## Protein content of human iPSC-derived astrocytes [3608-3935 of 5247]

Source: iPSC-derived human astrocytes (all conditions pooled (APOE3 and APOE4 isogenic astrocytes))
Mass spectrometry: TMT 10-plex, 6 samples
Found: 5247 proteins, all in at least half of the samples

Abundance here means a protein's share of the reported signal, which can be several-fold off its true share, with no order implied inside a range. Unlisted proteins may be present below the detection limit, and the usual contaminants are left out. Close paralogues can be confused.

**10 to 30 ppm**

| gene name | protein id |
| --- | --- |
| ABCA3 | Q99758 |
| ABCB9 | Q9NP78 |
| ABCF3 | Q9NUQ8 |
| ACO1 | P21399 |
| ACSS1 | Q9NUB1 |
| AMFR | Q9UKV5 |
| AMPD2 | Q01433 |
| ANKRD13A | Q8IZ07 |
| AP5Z1 | O43299 |
| APOOL | Q6UXV4 |
| ARFGAP1 | Q8N6T3 |
| ARFGEF1 | Q9Y6D6 |
| ARFRP1 | Q13795 |
| ARHGEF12 | Q9NZN5 |
| ARPP19 | P56211 |
| ARSK | Q6UWY0 |
| ATG7 | O95352 |
| ATP6V1G1 | O75348 |
| AVEN | Q9NQS1 |
| BABAM1 | Q9NWV8 |
| BAG5 | Q9UL15 |
| BAZ1A | Q9NRL2 |
| BAZ2B | Q9UIF8 |
| BDH1 | Q02338 |
| BIN1 | O00499 |
| BLOC1S1 | P78537 |
| BLTP1 | Q2LD37 |
| BOLA2 | Q9H3K6 |
| BORCS7 | Q96B45 |
| C17orf75 | Q9HAS0 |
| C18orf32 | Q8TCD1 |
| CALB2/CALB1 | P22676 |
| CAMK1 | Q14012 |
| CARMIL1 | Q5VZK9 |
| CASP3 | P42574 |
| CBX8 | Q9HC52 |
| CCDC80 | Q76M96 |
| CCZ1/CCZ1B | P86791 |
| CD2AP | Q9Y5K6 |
| CDK2 | P24941 |
| CDV3 | Q9UKY7 |
| CERT1 | Q9Y5P4 |
| CGNL1 | Q0VF96 |
| CHCHD5 | Q9BSY4 |
| CHLSN | Q9BRJ6 |
| CHRDL1 | Q9BU40 |
| CLCN3 | P51790 |
| CLCN6 | P51797 |
| COG6 | Q9Y2V7 |
| COL12A1 | Q99715 |
| COMMD4 | Q9H0A8 |
| CRACD | Q6ZU35 |
| CREB1/ATF1/CREM | P16220 |
| CRYL1 | Q9Y2S2 |
| CSTF1 | Q05048 |
| CTNNAL1 | Q9UBT7 |
| CTSC | P53634 |
| CUL2 | Q13617 |
| CUSTOS | Q96C57 |
| DCAF11 | Q8TEB1 |
| DCAF8 | Q5TAQ9 |
| DDB2 | Q92466 |
| DENND10/DENND10P1 | Q8TCE6 |
| DHRSX | Q8N5I4 |
| DHX16 | O60231 |
| DIRAS2 | Q96HU8 |
| DIS3 | Q9Y2L1 |
| DLG5 | Q8TDM6 |
| DMAP1 | Q9NPF5 |
| DNAJB6/DNAJB8 | O75190 |
| DNMBP | Q6XZF7 |
| DOLK | Q9UPQ8 |
| DPF2 | Q92785 |
| DPF3 | Q92784 |
| DPM3 | Q9P2X0 |
| DTD1 | Q8TEA8 |
| EDEM3 | Q9BZQ6 |
| EHMT1 | Q9H9B1 |
| ELOVL1 | Q9BW60 |
| ENPP4 | Q9Y6X5 |
| EPM2AIP1 | Q7L775 |
| EXOSC3 | Q9NQT5 |
| EXOSC5 | Q9NQT4 |
| FASTKD2 | Q9NYY8 |
| FBXL18 | Q96ME1 |
| FECH | P22830 |
| FMR1 | Q06787 |
| FUT11 | Q495W5 |
| GEMIN5 | Q8TEQ6 |
| GFER | P55789 |
| GHITM | Q9H3K2 |
| GIT1 | Q9Y2X7 |
| GPNMB | Q14956 |
| GTPBP1 | O00178 |
| GUCY1B1 | Q02153 |
| GUCY2D | Q02846 |
| HECTD1 | Q9ULT8 |
| HECTD4 | Q9Y4D8 |
| HEG1 | Q9ULI3 |
| HS1BP3 | Q53T59 |
| HSPBP1 | Q9NZL4 |
| HYCC1 | Q9BYI3 |
| IFT81 | Q8WYA0 |
| IKBKB | O14920 |
| IPO4 | Q8TEX9 |
| ISY1 | Q9ULR0 |
| ISYNA1 | Q9NPH2 |
| IWS1 | Q96ST2 |
| JPT2 | Q9H910 |
| KATNAL1 | Q9BW62 |
| KIAA1671 | Q9BY89 |
| KIF14 | Q15058 |
| KIF1B | O60333 |
| KIF26B | Q2KJY2 |
| KIRREL1 | Q96J84 |
| LEO1 | Q8WVC0 |
| LPP | Q93052 |
| LRCH1 | Q9Y2L9 |
| LRRFIP1 | Q32MZ4 |
| LTBP1 | Q14766 |
| MACROD2 | A1Z1Q3 |
| MALT1 | Q9UDY8 |
| MAP7D1 | Q3KQU3 |
| MAP7D3 | Q8IWC1 |
| MBLAC2 | Q68D91 |
| MED12 | Q93074 |
| METAP1 | P53582 |
| METRN | Q9UJH8 |
| MGRN1 | O60291 |
| MINDY3 | Q9H8M7 |
| MPHOSPH8 | Q99549 |
| MSH3 | P20585 |
| MSH6 | P52701 |
| MT1X | P80297 |
| NACAD | O15069 |
| NDE1 | Q9NXR1 |
| NDRG3 | Q9UGV2 |
| NDUFAF4 | Q9P032 |
| NHLRC2 | Q8NBF2 |
| NKRF | O15226 |
| NMNAT1 | Q9HAN9 |
| NRDC | O43847 |
| NUBP2 | Q9Y5Y2 |
| NUDCD1 | Q96RS6 |
| NUDCD2 | Q8WVJ2 |
| ODF2 | Q5BJF6 |
| OGFOD3 | Q6PK18 |
| OPA3 | Q9H6K4 |
| ORC4 | O43929 |
| OSTF1 | Q92882 |
| PAK4 | O96013 |
| PALD1 | Q9ULE6 |
| PCNT | O95613 |
| PCYT2 | Q99447 |
| PDPK1/PDPK2P | O15530 |
| PEX1 | O43933 |
| PGAP1 | Q75T13 |
| PHIP | Q8WWQ0 |
| PHPT1 | Q9NRX4 |
| PIEZO1 | Q92508 |
| PIGU | Q9H490 |
| PIP4K2B | P78356 |
| PLCB1 | Q9NQ66 |
| PLPP6 | Q8IY26 |
| PMP2 | P02689 |
| PPDPF | Q9H3Y8 |
| PPIH | O43447 |
| PPIL4 | Q8WUA2 |
| PPP1R12B | O60237 |
| PPP2R5D | Q14738 |
| PPP3CA | Q08209 |
| PPP3R1 | P63098 |
| PPP5C | P53041 |
| PSMB4 | P28070 |
| PTGR2 | Q8N8N7 |
| PTGR3 | Q8N4Q0 |
| PUM1 | Q14671 |
| PUS1 | Q9Y606 |
| PXMP2 | Q9NR77 |
| RAD23A | P54725 |
| RFX3 | P48380 |
| RFX5 | P48382 |
| RHOB | P62745 |
| RIOX1 | Q9H6W3 |
| RMC1 | Q96DM3 |
| RND3 | P61587 |
| RPL37A/RPL37AP8 | P61513 |
| RPRD2 | Q5VT52 |
| RRP7A | Q9Y3A4 |
| RSRC1 | Q96IZ7 |
| RTF1 | Q92541 |
| SAMD4B | Q5PRF9 |
| SBF2 | Q86WG5 |
| SDHAF2 | Q9NX18 |
| SEPTIN10 | Q9P0V9 |
| SERAC1 | Q96JX3 |
| SERPINE2 | P07093 |
| SETD3 | Q86TU7 |
| SLC20A2 | Q08357 |
| SLC30A7 | Q8NEW0 |
| SLC9A6 | Q92581 |
| SMARCD1 | Q96GM5 |
| SMARCD3 | Q6STE5 |
| SNX14 | Q9Y5W7 |
| SPG11 | Q96JI7 |
| SRP19 | P09132 |
| SRPK1 | Q96SB4 |
| SRSF6 | Q13247 |
| STARD3 | Q14849 |
| STK3 | Q13188 |
| STRIP1 | Q5VSL9 |
| STRN3 | Q13033 |
| STX1B | P61266 |
| TAF6L | Q9Y6J9 |
| TBC1D24 | Q9ULP9 |
| TCTN2 | Q96GX1 |
| TERF2IP | Q9NYB0 |
| TFB1M | Q8WVM0 |
| TFCP2 | Q12800 |
| THEM6 | Q8WUY1 |
| THOC7 | Q6I9Y2 |
| THOP1 | P52888 |
| THUMPD1 | Q9NXG2 |
| TIMP3 | P35625 |
| TMEM106B | Q9NUM4 |
| TMEM11 | P17152 |
| TMEM120A | Q9BXJ8 |
| TMEM160 | Q9NX00 |
| TMEM41B | Q5BJD5 |
| TMEM47 | Q9BQJ4 |
| TMF1 | P82094 |
| TMLHE | Q9NVH6 |
| TNPO3 | Q9Y5L0 |
| TOMM40L | Q969M1 |
| TOX4/TOX3 | O94842 |
| TRAPPC8 | Q9Y2L5 |
| TRIM16/TRIM16L | O95361 |
| TRIM22 | Q8IYM9 |
| TRMT11 | Q7Z4G4 |
| TRMT61B | Q9BVS5 |
| TSC22D3 | Q99576 |
| TTC21B | Q7Z4L5 |
| TXLNA | P40222 |
| TXNDC15 | Q96J42 |
| UBA3 | Q8TBC4 |
| UBLCP1 | Q8WVY7 |
| UHRF1 | Q96T88 |
| UNC93B1 | Q9H1C4 |
| UNG | P13051 |
| USP24 | Q9UPU5 |
| USP47 | Q96K76 |
| UTP11 | Q9Y3A2 |
| VPS51 | Q9UID3 |
| WASHC1/WASH6P/WASH3P/… | A8K0Z3 |
| WDR12 | Q9GZL7 |
| WDR35 | Q9P2L0 |
| WDR48 | Q8TAF3 |
| XPC | Q01831 |
| XPO5 | Q9HAV4 |
| XPO7 | Q9UIA9 |
| ZC3H11A | O75152 |
| ZCCHC8 | Q6NZY4 |
| ZNF346 | Q9UL40 |
| ZNF800 | Q2TB10 |

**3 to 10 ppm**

| gene name | accession |
| --- | --- |
| ABCD4 | O14678 |
| ALG12 | Q9BV10 |
| ANKLE2 | Q86XL3 |
| ANTXR2 | P58335 |
| AP3S1 | Q92572 |
| BCCIP | Q9P287 |
| BCR | P11274 |
| C1orf226 | A1L170 |
| COL5A1 | P20908 |
| CSNK1D | P48730 |
| EPHA5 | P54756 |
| FN1 | P02751 |
| GNAZ | P19086 |
| GPD1L | Q8N335 |
| GPR107 | Q5VW38 |
| GRID1 | Q9ULK0 |
| GTF2H3 | Q13889 |
| GYG1 | P46976 |
| HEATR6 | Q6AI08 |
| IFT57 | Q9NWB7 |
| KIFC1 | Q9BW19 |
| LCMT1 | Q9UIC8 |
| LEMD3 | Q9Y2U8 |
| LMOD1 | P29536 |
| LRRC15 | Q8TF66 |
| MAD1L1 | Q9Y6D9 |
| MAGED1 | Q9Y5V3 |
| MED17 | Q9NVC6 |
| MEPCE | Q7L2J0 |
| MGAT1 | P26572 |
| MGAT2 | Q10469 |
| MTSS2 | Q765P7 |
| MYD88 | Q99836 |
| NCOR2 | Q9Y618 |
| NMI | Q13287 |
| NOL8 | Q76FK4 |
| NOP14 | P78316 |
| PEX6 | Q13608 |
| PPP1R10 | Q96QC0 |
| PRRC2A | P48634 |
| PXMP4 | Q9Y6I8 |
| RABL6 | Q3YEC7 |
| RASA4/RASA4B | O43374 |
| RFX1 | P22670 |
| RNPC3 | Q96LT9 |
| RPP38 | P78345 |
| SELENOT | P62341 |
| SH3BGR | P55822 |
| SLC5A3 | P53794 |
| STK11IP | Q8N1F8 |
| TGFB1 | P01137 |
| THOC5 | Q13769 |
| TM9SF1 | O15321 |
| TRADD | Q15628 |
| TRMU | O75648 |
| UBA7 | P41226 |
| UBE2D3/UBE2D2 | P61077 |
| URB2 | Q14146 |
| UROD | P06132 |
| VPS33B | Q9H267 |
| WDR33 | Q9C0J8 |
| WDR37 | Q9Y2I8 |
| YTHDF3 | Q7Z739 |
| YY1 | P25490 |